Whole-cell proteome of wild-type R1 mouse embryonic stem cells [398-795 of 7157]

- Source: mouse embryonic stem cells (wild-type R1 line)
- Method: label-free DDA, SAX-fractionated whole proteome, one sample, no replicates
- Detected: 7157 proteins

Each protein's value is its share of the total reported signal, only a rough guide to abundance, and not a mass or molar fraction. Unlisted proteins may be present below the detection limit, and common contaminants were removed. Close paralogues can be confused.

rank	gene_name	name	amount (%)
398	Ilf3	Interleukin enhancer-binding factor 3	0.055
399	Smc3	Structural maintenance of chromosomes protein 3	0.055
400	Eif3e	Eukaryotic translation initiation factor 3 subunit E	0.054
401	Atp6v1a	V-type proton ATPase catalytic subunit A	0.054
402	Cnot1	CCR4-NOT transcription complex subunit 1	0.054
403	Mat2a	S-adenosylmethionine synthase isoform type-2	0.054
404	Fdps	Farnesyl pyrophosphate synthase	0.054
405	Ddx39b	Spliceosome RNA helicase Ddx39b	0.054
406	Thop1	Thimet oligopeptidase	0.054
407	Prep	Prolyl endopeptidase	0.054
408	Umps	Uridine 5'-monophosphate synthase	0.053
409	Rpl35a	Large ribosomal subunit protein eL33	0.053
410	Rpn2	Dolichyl-diphosphooligosaccharide--protein glycosyltransferase subunit 2	0.053
411	Bcat1	Branched-chain-amino-acid aminotransferase, cytosolic	0.053
412	Tufm	Elongation factor Tu, mitochondrial	0.053
413	Ywhah	14-3-3 protein eta	0.053
414	Anxa6	Annexin A6	0.053
415	Fus	RNA-binding protein FUS	0.053
416	Ide	Insulin-degrading enzyme	0.053
417	Nup98	Nuclear pore complex protein Nup98-Nup96	0.053
418	Uchl3	Ubiquitin carboxyl-terminal hydrolase isozyme L3	0.053
419	Ganab	Neutral alpha-glucosidase AB	0.052
420	Lig1	DNA ligase 1	0.052
421	Rbm39	RNA-binding protein 39	0.052
422	Farsa	Phenylalanine--tRNA ligase alpha subunit	0.052
423	Glud1	Glutamate dehydrogenase 1, mitochondrial	0.052
424	Pnp	Purine nucleoside phosphorylase	0.052
425	Copb1	Coatomer subunit beta	0.052
426	Tln1	Talin-1	0.052
427	Sdha	Succinate dehydrogenase [ubiquinone] flavoprotein subunit, mitochondrial	0.052
428	Rpl21	Large ribosomal subunit protein eL21	0.052
429	Wdr12	Ribosome biogenesis protein WDR12	0.051
430	Rbmxl1	RNA binding motif protein, X-linked-like-1	0.051
431	Pdia6	Protein disulfide-isomerase A6	0.051
432	Prdx4	Peroxiredoxin-4	0.051
433	Fxr1	RNA-binding protein FXR1	0.051
434	Khsrp	Far upstream element-binding protein 2	0.051
435	Ap2b1	AP-2 complex subunit beta	0.05
436	Dis3	Exosome complex exonuclease RRP44	0.05
437	Sars1	Serine--tRNA ligase, cytoplasmic	0.049
438	Atp5po	ATP synthase peripheral stalk subunit OSCP, mitochondrial	0.049
439	Ass1	Argininosuccinate synthase	0.049
440	Hprt1	Hypoxanthine-guanine phosphoribosyltransferase	0.049
441	Adsl	Adenylosuccinate lyase	0.049
442	Rpl13a	Large ribosomal subunit protein uL13	0.049
443	Eif3i	Eukaryotic translation initiation factor 3 subunit I	0.049
444	Ckap5	Cytoskeleton-associated protein 5	0.049
445	Tnpo1	Transportin-1	0.048
446	Cars1	Cysteine--tRNA ligase, cytoplasmic	0.048
447	Rps23	Small ribosomal subunit protein uS12	0.048
448	Nup160	Nuclear pore complex protein Nup160	0.048
449	Hyou1	Hypoxia up-regulated protein 1	0.048
450	Edc4	Enhancer of mRNA-decapping protein 4	0.048
451	Pfkl	ATP-dependent 6-phosphofructokinase, liver type	0.047
452	Usp14	Ubiquitin carboxyl-terminal hydrolase 14	0.047
453	Psip1	PC4 and SFRS1-interacting protein	0.047
454	Qars1	Glutamine--tRNA ligase	0.047
455	Psma5	Proteasome subunit alpha type-5	0.047
456	Fubp1	Far upstream element-binding protein 1	0.047
457	Rpl26	Large ribosomal subunit protein uL24	0.047
458	Eif5b	Eukaryotic translation initiation factor 5B	0.047
459	Rpl19	Large ribosomal subunit protein eL19	0.046
460	Rpl34	Large ribosomal subunit protein eL34	0.046
461	Smc2	Structural maintenance of chromosomes protein 2	0.046
462	Numa1	Nuclear mitotic apparatus protein 1	0.046
463	Cdc5l	Cell division cycle 5-like protein	0.046
464	Bzw1	eIF5-mimic protein 2	0.046
465	Snrpd1	Small nuclear ribonucleoprotein Sm D1	0.046
466	Pds5a	Sister chromatid cohesion protein PDS5 homolog A	0.046
467	Fh	Fumarate hydratase, mitochondrial	0.045
468	Tnpo3	Transportin-3	0.045
469	Ak2	Adenylate kinase 2, mitochondrial	0.045
470	Flnb	Filamin-B	0.044
471	Septin2	Septin-2	0.044
472	Mtrex	Exosome RNA helicase MTR4	0.044
473	Glo1	Lactoylglutathione lyase	0.044
474	Dut	Deoxyuridine 5'-triphosphate nucleotidohydrolase	0.044
475	Rps26	Small ribosomal subunit protein eS26	0.043
476	Nup155	Nuclear pore complex protein Nup155	0.043
477	Ybx1	Y-box-binding protein 1	0.043
478	Psmd7	26S proteasome non-ATPase regulatory subunit 7	0.043
479	Gtpbp4	GTP-binding protein 4	0.043
480	Sf3b2	Splicing factor 3B subunit 2	0.043
481	Ube2i	SUMO-conjugating enzyme UBC9	0.043
482	Caprin1	Caprin-1	0.043
483	Copb2	Coatomer subunit beta'	0.043
484	Rab1a	Ras-related protein Rab-1A	0.043
485	Sfn	14-3-3 protein sigma	0.043
486	Atp2a2	Sarcoplasmic/endoplasmic reticulum calcium ATPase 2	0.043
487	Psmb5	Proteasome subunit beta type-5	0.043
488	Hells	Lymphocyte-specific helicase	0.042
489	Puf60	Poly(U)-binding-splicing factor PUF60	0.042
490	Rpa1	Replication protein A 70 kDa DNA-binding subunit	0.042
491	Eif3h	Eukaryotic translation initiation factor 3 subunit H	0.042
492	Hadha	Trifunctional enzyme subunit alpha, mitochondrial	0.042
493	Ciapin1	Anamorsin	0.042
494	Api5	Apoptosis inhibitor 5	0.042
495	Rangap1	Ran GTPase-activating protein 1	0.042
496	Smarcad1	SWI/SNF-related matrix-associated actin-dependent regulator of chromatin subfamily A containing DEAD/H box 1	0.042
497	Psmd14	26S proteasome non-ATPase regulatory subunit 14	0.042
498	Atp5pb	ATP synthase peripheral stalk subunit b, mitochondrial	0.042
499	Actl6a	Actin-like protein 6A	0.042
500	Nup133	Nuclear pore complex protein Nup133	0.042
501	Sf3a1	Splicing factor 3A subunit 1	0.041
502	Sf3a3	Splicing factor 3A subunit 3	0.041
503	Vdac2	Non-selective voltage-gated ion channel VDAC2	0.041
504	Psmc1	26S proteasome regulatory subunit 4	0.041
505	Pum3	Pumilio homolog 3	0.041
506	Hmgcs1	Hydroxymethylglutaryl-CoA synthase, cytoplasmic	0.041
507	Cdc37	Hsp90 co-chaperone Cdc37	0.041
508	Prmt5	Protein arginine N-methyltransferase 5	0.041
509	Psma1	Proteasome subunit alpha type-1	0.041
510	Sin3a	Paired amphipathic helix protein Sin3a	0.041
511	Lrrc59	Leucine-rich repeat-containing protein 59	0.041
512	Sugt1	Protein SGT1 homolog	0.041
513	Prdx2	Peroxiredoxin-2	0.041
514	Rtn4	Reticulon-4	0.041
515	Ncapg	Non-SMC condensin I complex, subunit G	0.04
516	Psma2	Proteasome subunit alpha type-2	0.04
517	Elavl1	ELAV-like protein 1	0.04
518	Smarca4	SWI/SNF-related matrix-associated actin-dependent regulator of chromatin subfamily A member 4	0.04
519	Nup107	Nuclear pore complex protein Nup107	0.04
520	Mdh1	Malate dehydrogenase, cytoplasmic	0.04
521	Dkc1	H/ACA ribonucleoprotein complex subunit DKC1	0.04
522	Pgls	6-phosphogluconolactonase	0.04
523	Rab7a	Ras-related protein Rab-7a	0.04
524	Get3	ATPase GET3	0.04
525	Atp1a1	Sodium/potassium-transporting ATPase subunit alpha-1	0.039
526	Psma4	Proteasome subunit alpha type-4	0.039
527	Ddx6	Probable ATP-dependent RNA helicase DDX6	0.039
528	Uqcrc2	Cytochrome b-c1 complex subunit 2, mitochondrial	0.039
529	Tpp2	Tripeptidyl-peptidase 2	0.039
530	Actr3	Actin-related protein 3	0.039
531	Smc1a	Structural maintenance of chromosomes protein 1A	0.039
532	Erh	Enhancer of rudimentary homolog	0.039
533	Txnrd1	Thioredoxin reductase 1, cytoplasmic	0.039
534	Bop1	Ribosome biogenesis protein BOP1	0.039
535	Hint1	Adenosine 5'-monophosphoramidase HINT1	0.038
536	Rrp12	RRP12-like protein	0.038
537	Idh1	Isocitrate dehydrogenase [NADP] cytoplasmic	0.038
538	Polr2b	DNA-directed RNA polymerase II subunit RPB2	0.038
539	Thrap3	Thyroid hormone receptor-associated protein 3	0.038
540	Isyna1	Inositol-3-phosphate synthase 1	0.038
541	Hcfc1	Host cell factor 1	0.038
542	Wdr36	WD repeat domain 36	0.038
543	Cox4i1	Cytochrome c oxidase subunit 4 isoform 1, mitochondrial	0.038
544	Wdr75	WD repeat-containing protein 75 second beta-propeller domain-containing protein	0.037
545	Cul2	Cullin-2	0.037
546	Ddx17	Probable ATP-dependent RNA helicase DDX17	0.037
547	Rps15	Small ribosomal subunit protein uS19	0.037
548	Cyb5r3	NADH-cytochrome b5 reductase 3	0.037
549	Xrcc6	X-ray repair cross-complementing protein 6	0.037
550	Myh10	Myosin-10	0.037
551	Nip7	60S ribosome subunit biogenesis protein NIP7 homolog	0.037
552	Gpd2	Glycerol-3-phosphate dehydrogenase, mitochondrial	0.037
553	Glg1	Golgi apparatus protein 1	0.037
554	Alyref	THO complex subunit 4	0.037
555	Cebpz	CCAAT/enhancer-binding protein zeta	0.037
556	Srsf7	Serine/arginine-rich splicing factor 7	0.036
557	Gemin5	Gem-associated protein 5	0.036
558	Vdac3	Non-selective voltage-gated ion channel VDAC3	0.036
559	Anp32b	Acidic leucine-rich nuclear phosphoprotein 32 family member B	0.036
560	Myl6	Myosin light polypeptide 6	0.036
561	Rpl35	Large ribosomal subunit protein uL29	0.036
562	Gspt1	Eukaryotic peptide chain release factor GTP-binding subunit ERF3A	0.036
563	Ogt	UDP-N-acetylglucosamine--peptide N-acetylglucosaminyltransferase 110 kDa subunit	0.036
564	Vapa	Vesicle-associated membrane protein-associated protein A	0.036
565	U2af1	Splicing factor U2AF 35 kDa subunit	0.036
566	Atp6v1b2	V-type proton ATPase subunit B, brain isoform	0.036
567	Bzw2	eIF5-mimic protein 1	0.036
568	Ehd1	EH domain-containing protein 1	0.036
569	Xrn2	5'-3' exoribonuclease 2	0.036
570	Magoh	Protein mago nashi homolog	0.035
571	Gtf2i	General transcription factor II-I	0.035
572	Ppib	Peptidyl-prolyl cis-trans isomerase B	0.035
573	Ppp2r2a	Serine/threonine-protein phosphatase 2A 55 kDa regulatory subunit B alpha isoform	0.035
574	Cap1	Adenylyl cyclase-associated protein 1	0.035
575	Eif2a	Eukaryotic translation initiation factor 2A	0.035
576	Cul1	Cullin-1	0.035
577	H3-3a/H3-5	Histone H3.3	0.035
578	Lonp1	Lon protease homolog, mitochondrial	0.035
579	Aldh18a1	Delta-1-pyrroline-5-carboxylate synthase	0.035
580	Bms1	BMS1 homolog, ribosome assembly protein (Yeast)	0.035
581	Nop2	28S rRNA (cytosine-C(5))-methyltransferase	0.035
582	Ipo9	Importin-9	0.035
583	Hnrnpa0	Heterogeneous nuclear ribonucleoprotein A0	0.035
584	Capzb	F-actin-capping protein subunit beta	0.035
585	Tubb3	Tubulin beta-3 chain	0.035
586	Psma3	Proteasome subunit alpha type-3	0.035
587	Capza2	F-actin-capping protein subunit alpha-2	0.034
588	Rps28	Small ribosomal subunit protein eS28	0.034
589	Itpa	Inosine triphosphate pyrophosphatase	0.034
590	Tjp2	Tight junction protein 2	0.034
591	Txnl1	Thioredoxin-like protein 1	0.034
592	Cox5a	Cytochrome c oxidase subunit 5A, mitochondrial	0.034
593	Eloc	Elongin-C	0.034
594	Plec	Plectin	0.034
595	Kpna3	Importin subunit alpha-4	0.034
596	Vps35	Vacuolar protein sorting-associated protein 35	0.034
597	Dnaja2	DnaJ homolog subfamily A member 2	0.034
598	RTRAF	RNA transcription, translation and transport factor protein	0.034
599	Cnbp	CCHC-type zinc finger nucleic acid binding protein	0.034
600	Blmh	Bleomycin hydrolase	0.034
601	Cops4	COP9 signalosome complex subunit 4	0.034
602	Septin7	Septin	0.034
603	Pes1	Pescadillo homolog	0.034
604	Nampt	Nicotinamide phosphoribosyltransferase	0.034
605	Polr2a	DNA-directed RNA polymerase II subunit RPB1	0.034
606	Mtco2	Cytochrome c oxidase subunit 2	0.033
607	Srrt	Serrate RNA effector molecule homolog	0.033
608	Dppa5a	Developmental pluripotency-associated protein 5A	0.033
609	Ube2l3	Ubiquitin-conjugating enzyme E2 L3	0.033
610	Smc4	Structural maintenance of chromosomes protein 4	0.033
611	Gldc	Glycine dehydrogenase (decarboxylating), mitochondrial	0.033
612	Psmb3	Proteasome subunit beta type-3	0.033
613	Ubtf	Nucleolar transcription factor 1	0.033
614	Ogdh	2-oxoglutarate dehydrogenase complex component E1	0.033
615	Vbp1	Prefoldin subunit 3	0.033
616	Wdr3	WD repeat-containing protein 3	0.033
617	Rad23b	UV excision repair protein RAD23 homolog B	0.033
618	Ndufs1	NADH-ubiquinone oxidoreductase 75 kDa subunit, mitochondrial	0.033
619	Snrnp70	U1 small nuclear ribonucleoprotein 70 kDa	0.033
620	Cox6b1	Cytochrome c oxidase subunit 6B1	0.033
621	Ube4b	Ubiquitin conjugation factor E4 B	0.033
622	Larp1	La-related protein 1	0.033
623	Elob	Elongin-B	0.033
624	Eif1	Eukaryotic translation initiation factor 1	0.033
625	Aqr	RNA helicase aquarius	0.033
626	Ncbp1	Nuclear cap-binding protein subunit 1	0.032
627	Abcf1	ATP-binding cassette sub-family F member 1	0.032
628	Aimp1	Aminoacyl tRNA synthase complex-interacting multifunctional protein 1	0.032
629	Hars1	Histidine--tRNA ligase, cytoplasmic	0.032
630	Rpl36	Large ribosomal subunit protein eL36	0.032
631	Slc25a4	ADP/ATP translocase 1	0.032
632	Tfrc	Transferrin receptor protein 1	0.032
633	Stt3a	Dolichyl-diphosphooligosaccharide--protein glycosyltransferase subunit STT3A	0.032
634	Mapk1	Mitogen-activated protein kinase 1	0.032
635	Park7	Parkinson disease protein 7 homolog	0.032
636	G6pdx	Glucose-6-phosphate 1-dehydrogenase X	0.032
637	Gsr	Glutathione reductase, mitochondrial	0.032
638	Hdlbp	Vigilin	0.032
639	Ctnnd1	Catenin delta-1	0.032
640	Eif4g2	Eukaryotic translation initiation factor 4 gamma 2	0.032
641	Gnl3	Guanine nucleotide-binding protein-like 3	0.032
642	Uhrf1	E3 ubiquitin-protein ligase UHRF1	0.032
643	Rrm2	Ribonucleoside-diphosphate reductase subunit M2	0.032
644	Eif3k	Eukaryotic translation initiation factor 3 subunit K	0.032
645	Ddost	Dolichyl-diphosphooligosaccharide--protein glycosyltransferase 48 kDa subunit	0.031
646	Snrpd2	Small nuclear ribonucleoprotein Sm D2	0.031
647	Rps6ka1	Ribosomal protein S6 kinase alpha-1	0.031
648	C1qbp	Complement component 1 Q subcomponent-binding protein, mitochondrial	0.031
649	Idh3a	Isocitrate dehydrogenase [NAD] subunit alpha, mitochondrial	0.031
650	Hnrnpul2	Heterogeneous nuclear ribonucleoprotein U-like protein 2	0.031
651	Mthfd1l	Monofunctional C1-tetrahydrofolate synthase, mitochondrial	0.031
652	Copg1	Coatomer subunit gamma-1	0.031
653	Mov10	Putative helicase MOV-10	0.031
654	Sf1	Splicing factor 1	0.031
655	Dnajc7	DnaJ homolog subfamily C member 7	0.031
656	Ctnnb1	Catenin beta-1	0.031
657	Psmb1	Proteasome subunit beta type-1	0.031
658	Xpnpep1	Xaa-Pro aminopeptidase 1	0.031
659	Tsn	Translin	0.031
660	Dnajc13	DnaJ heat shock protein family (Hsp40) member C13	0.031
661	Dpp3	Dipeptidyl peptidase 3	0.031
662	Acaca	Acetyl-CoA carboxylase 1	0.031
663	Elp1	Elongator complex protein 1	0.031
664	Dhfr	Dihydrofolate reductase	0.031
665	Plaa	Phospholipase A-2-activating protein	0.031
666	Sub1	Activated RNA polymerase II transcriptional coactivator p15	0.03
667	Tcerg1	Transcription elongation regulator 1	0.03
668	Hspa14	Heat shock 70 kDa protein 14	0.03
669	Xpot	Exportin-T	0.03
670	Supt5h	Transcription elongation factor SPT5	0.03
671	Utf1	Undifferentiated embryonic cell transcription factor 1	0.03
672	Lta4h	Leukotriene A-4 hydrolase	0.03
673	Iars2	Isoleucine--tRNA ligase, mitochondrial	0.03
674	Snrpf	Small nuclear ribonucleoprotein F	0.03
675	Uba6	Ubiquitin-like modifier-activating enzyme 6	0.03
676	Ap1b1	AP-1 complex subunit beta-1	0.03
677	Urb1	Nucleolar pre-ribosomal-associated protein 1	0.03
678	Wars1	Tryptophan--tRNA ligase, cytoplasmic	0.03
679	Rbm14	RNA-binding protein 14	0.03
680	Gfpt2	Glutamine--fructose-6-phosphate aminotransferase [isomerizing] 2	0.03
681	Etfa	Electron transfer flavoprotein subunit alpha, mitochondrial	0.03
682	Dtymk	Thymidylate kinase	0.03
683	Thumpd3	tRNA (guanine(6)-N(2))-methyltransferase THUMP3	0.03
684	Anp32e	Acidic leucine-rich nuclear phosphoprotein 32 family member E	0.03
685	Pdhb	Pyruvate dehydrogenase E1 component subunit beta, mitochondrial	0.03
686	Nmt1	Glycylpeptide N-tetradecanoyltransferase 1	0.03
687	Rcc1	Regulator of chromosome condensation	0.03
688	Nsfl1c	NSFL1 cofactor p47	0.03
689	Cfdp1	Craniofacial development protein 1	0.03
690	Pelp1	Proline-, glutamic acid- and leucine-rich protein 1	0.03
691	Tuba1a	Tubulin alpha-1A chain	0.03
692	Brix1	Ribosome biogenesis protein BRX1 homolog	0.029
693	Cd9	CD9 antigen	0.029
694	Ddx47	Probable ATP-dependent RNA helicase DDX47	0.029
695	Mki67	Proliferation marker protein Ki-67	0.029
696	Rpa3	Replication protein A 14 kDa subunit	0.029
697	Prpf4	U4/U6 small nuclear ribonucleoprotein Prp4	0.029
698	Cnn3	Calponin-3	0.029
699	Fen1	Flap endonuclease 1	0.029
700	Mthfd2	Bifunctional methylenetetrahydrofolate dehydrogenase/cyclohydrolase, mitochondrial	0.029
701	Uggt1	UDP-glucose:glycoprotein glucosyltransferase 1	0.029
702	Eif5	Eukaryotic translation initiation factor 5	0.029
703	Gnb1	Guanine nucleotide-binding protein G(I)/G(S)/G(T) subunit beta-1	0.029
704	Prpf40a	Pre-mRNA-processing factor 40 homolog A	0.029
705	Pabpc4	Polyadenylate-binding protein	0.029
706	Psmd8	26S proteasome non-ATPase regulatory subunit 8	0.029
707	Dpy30	Protein dpy-30 homolog	0.029
708	Fubp3	Far upstream element (FUSE) binding protein 3	0.029
709	Mtch2	Mitochondrial carrier homolog 2	0.029
710	Ubap2l	Ubiquitin-associated protein 2-like	0.029
711	Rps27a	Ubiquitin-ribosomal protein eS31 fusion protein	0.029
712	Top1	DNA topoisomerase 1	0.029
713	Usp48	Ubiquitin carboxyl-terminal hydrolase 48	0.029
714	Immt	MICOS complex subunit Mic60	0.029
715	Phgdh	D-3-phosphoglycerate dehydrogenase	0.029
716	Srsf3	Serine/arginine-rich splicing factor 3	0.029
717	Prps1	Ribose-phosphate pyrophosphokinase 1	0.029
718	Dek	Protein DEK	0.029
719	Banf1	Barrier-to-autointegration factor	0.029
720	Srp54	Signal recognition particle subunit SRP54	0.029
721	Dnm1l	Dynamin-1-like protein	0.028
722	Ftsj3	pre-rRNA 2'-O-ribose RNA methyltransferase FTSJ3	0.028
723	U2surp	U2 snRNP-associated SURP motif-containing protein	0.028
724	Trnt1	CCA tRNA nucleotidyltransferase 1, mitochondrial	0.028
725	Ipo8	Importin-8	0.028
726	Birc6	Dual E2 ubiquitin-conjugating enzyme/E3 ubiquitin-protein ligase BIRC6	0.028
727	Hnrnph1	Heterogeneous nuclear ribonucleoprotein H	0.028
728	Srrm2	Serine/arginine repetitive matrix protein 2	0.028
729	Nit2	Omega-amidase NIT2	0.028
730	Snrpb	Small nuclear ribonucleoprotein-associated protein B	0.028
731	Otub1	Ubiquitin thioesterase OTUB1	0.028
732	Snrpc	U1 small nuclear ribonucleoprotein C	0.028
733	Septin11	Septin-11	0.028
734	Usp15	Ubiquitin carboxyl-terminal hydrolase 15	0.028
735	Nup37	Nucleoporin Nup37	0.028
736	Uchl5	Ubiquitin carboxyl-terminal hydrolase isozyme L5	0.028
737	Rpl37a	Large ribosomal subunit protein eL43	0.028
738	Twf2	Twinfilin-2	0.028
739	Tbl3	Transducin beta-like protein 3	0.028
740	Dnaja1	DnaJ homolog subfamily A member 1	0.028
741	Ppm1g	Protein phosphatase 1G	0.028
742	Dnajc2	DnaJ homolog subfamily C member 2	0.028
743	Psmb6	Proteasome subunit beta type-6	0.028
744	Naa25	N-alpha-acetyltransferase 25, NatB auxiliary subunit	0.028
745	Trim25	E3 ubiquitin/ISG15 ligase TRIM25	0.027
746	Atp5f1c	ATP synthase F(1) complex subunit gamma, mitochondrial	0.027
747	Dst	Dystonin	0.027
748	Ap2a1	AP-2 complex subunit alpha-1	0.027
749	Napa	Alpha-soluble NSF attachment protein	0.027
750	Psmd5	26S proteasome non-ATPase regulatory subunit 5	0.027
751	Plin3	Perilipin-3	0.027
752	Gnai2	Guanine nucleotide-binding protein G(i) subunit alpha-2	0.027
753	Tcea1	Transcription elongation factor A protein 1	0.027
754	Eif6	Eukaryotic translation initiation factor 6	0.027
755	Pitrm1	Presequence protease, mitochondrial	0.027
756	Mapre1	Microtubule-associated protein RP/EB family member 1	0.027
757	Rps29	Small ribosomal subunit protein uS14	0.027
758	Pycr2	Pyrroline-5-carboxylate reductase 2	0.027
759	Esrrb	Steroid hormone receptor ERR2	0.027
760	Nxf1	Nuclear RNA export factor 1	0.027
761	Tomm40	Mitochondrial import receptor subunit TOM40 homolog	0.027
762	Rbmxl2		0.027
763	Cops3	COP9 signalosome complex subunit 3	0.027
764	Drg1	Developmentally-regulated GTP-binding protein 1	0.027
765	Ppwd1	Peptidylprolyl isomerase domain and WD repeat-containing protein 1	0.027
766	Ash2l	Set1/Ash2 histone methyltransferase complex subunit ASH2	0.027
767	Srsf6	Serine/arginine-rich splicing factor 6	0.027
768	Acat2	Acetyl-CoA acetyltransferase, cytosolic	0.027
769	Tcof1	Treacle protein	0.027
770	Kif11	Kinesin-like protein KIF11	0.027
771	Pabpn1	Polyadenylate-binding protein 2	0.026
772	Hnrnpll	Heterogeneous nuclear ribonucleoprotein L-like	0.026
773	Skp1	S-phase kinase-associated protein 1	0.026
774	Tsr1	Pre-rRNA-processing protein TSR1 homolog	0.026
775	Psmb4	Proteasome subunit beta type-4	0.026
776	Glod4	Glyoxalase domain-containing protein 4	0.026
777	Supt6h	Transcription elongation factor SPT6	0.026
778	Lrrc40	Leucine-rich repeat-containing protein 40	0.026
779	Herc4	Probable E3 ubiquitin-protein ligase HERC4	0.026
780	Kif5b	Kinesin-1 heavy chain	0.026
781	H2ax	Histone H2AX	0.026
782	Eif3g	Eukaryotic translation initiation factor 3 subunit G	0.026
783	Ppat	Amidophosphoribosyltransferase	0.026
784	Diaph1	Protein diaphanous homolog 1	0.026
785	Aimp2	Aminoacyl tRNA synthase complex-interacting multifunctional protein 2	0.026
786	Naa50	N-alpha-acetyltransferase 50	0.025
787	Calu	Calumenin	0.025
788	Snrpd3	Small nuclear ribonucleoprotein Sm D3	0.025
789	Arpc2	Actin-related protein 2/3 complex subunit 2	0.025
790	Gnpda1	Glucosamine-6-phosphate deaminase 1	0.025
791	Dld	Dihydrolipoyl dehydrogenase, mitochondrial	0.025
792	Mat2b	Methionine adenosyltransferase 2 subunit beta	0.025
793	Map4	Microtubule-associated protein 4	0.025
794	Xpo5	Exportin-5	0.025
795	Map1b	Microtubule-associated protein 1B	0.025